ERD7 (Protein EARLY-RESPONSIVE TO DEHYDRATION 7, chloroplastic), Arabidopsis thaliana [O48832]

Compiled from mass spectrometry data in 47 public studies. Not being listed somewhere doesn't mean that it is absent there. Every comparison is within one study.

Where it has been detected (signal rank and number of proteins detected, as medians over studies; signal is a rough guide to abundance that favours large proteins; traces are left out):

• leaf trichomes; rank 190 of 940 (1 study)
• cell suspension culture; rank 840 of 4800 (1 study)
• seed; rank 880 of 4400 (2 studies, 560 to 1200)
• leaf epidermis; rank 800 of 3700 (1 study)
• leaf epidermis (Arabidopsis thaliana with Fusarium graminearum); rank 830 of 3600 (1 study)
• leaf; rank 840 of 2700 (10 studies, middle half 670 to 1200)
• root; rank 1400 of 5700 (6 studies, 910 to 2100)
• cultured cells; rank 1600 of 5100 (2 studies, 1100 to 2100)
• shoot; rank 1700 of 5200 (4 studies, 1200 to 2200)
• rosette; rank 1400 of 3800 (3 studies, 1300 to 2600)
• dry seed; rank 1200 of 2800 (1 study)
• seedling; rank 2200 of 5000 (12 studies, middle half 1600 to 2500)
• whole plant; rank 2300 of 4800 (4 studies, 1500 to 4100)

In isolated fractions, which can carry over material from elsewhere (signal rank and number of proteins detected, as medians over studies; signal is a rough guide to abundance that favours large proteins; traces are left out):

• leaf, ammonium sulfate fraction; rank 250 of 1300 (1 study)
• seed, monosomes; rank 1200 of 6300 (1 study)
• seed, polysomes; rank 1100 of 5300 (1 study)

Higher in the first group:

• leaves of 28-day-old Arabidopsis thaliana plants; pNHP1 line vs wild type: 2.4× (n=3)
• leaves of 28-day-old Arabidopsis thaliana plants; pNHP2 line vs wild type: 2.4× (n=3)
• seeds of Arabidopsis thaliana accession Cvi-0 vs seeds of Arabidopsis thaliana accession Col-0; Cvi-0 vs Col-0, imbibed seeds, monosomal fraction: 2.5× (n=3)
• seeds of Arabidopsis thaliana accession Cvi-0 vs seeds of Arabidopsis thaliana accession Col-0; Cvi-0 vs Col-0, imbibed seeds, polysomal fraction: 3.4× (n=3)
• seedlings of Arabidopsis thaliana Col-0; 150 mM NaCl for 2 days vs untreated, in Col-0: 1.9× (n=3)
• 6-day-old Arabidopsis thaliana Col-0 seedlings; lincomycin vs untreated, in Col-0: 1.9× (n=3)
• whole Arabidopsis thaliana plants; var1-1 mutant vs wild type, under cold stress at 12 °C: 1.6× (n=3)
• Arabidopsis thaliana Col-0 plants; nitrogen starvation vs control with nitrogen: 2.4× (n=4)
• Arabidopsis thaliana plants; nitrogen starvation vs control with nitrogen, in atg5 knockout: 2.5× (n=4)
• Arabidopsis thaliana plants; nitrogen starvation vs control with nitrogen, in atg7 knockout: 2.4× (n=4)
• Arabidopsis thaliana plants; nitrogen starvation vs control with nitrogen, in atg8 nine-gene mutant: 2.3× (n=4)

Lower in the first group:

• leaves of Arabidopsis thaliana; amiNAA10 knockdown vs wild type: 1.7× (n=3)
• seeds of Arabidopsis thaliana accession Col-0; imbibed (48 h) vs after-ripened seeds, monosomal fraction: 3.1× (n=3)
• seeds of Arabidopsis thaliana accession Col-0; imbibed (48 h) vs freshly harvested seeds, polysomal fraction: 3.8× (n=3)
• whole seedlings of Arabidopsis thaliana Col-0 grown 3 days in the dark; 72 h white light vs 0 h (etiolated): 1.6× (n=3)
• whole seedlings of Arabidopsis thaliana Col-0 grown 3 days in the dark; 96 h white light vs 0 h (etiolated): 1.5× (n=3)

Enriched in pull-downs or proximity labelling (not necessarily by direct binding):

• transgenic Arabidopsis thaliana seedlings expressing TurboID fusions, grown 16 days on 14N or 15N medium; BIN2-YFP-TurboID vs YFP-YFP-TurboID proximity labeling: 5.1× (n=2)
• anti-GFP pull-downs from three-week-old Arabidopsis thaliana plants; SWP73B-YFP pull-down vs YFP-only control: 6.6× (n=6)

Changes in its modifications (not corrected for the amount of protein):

• S150 and/or S151 phosphorylation (O48832): Arabidopsis thaliana suspension cell cultures; phosphite vs phosphate-starved: 2.5× lower (n=3)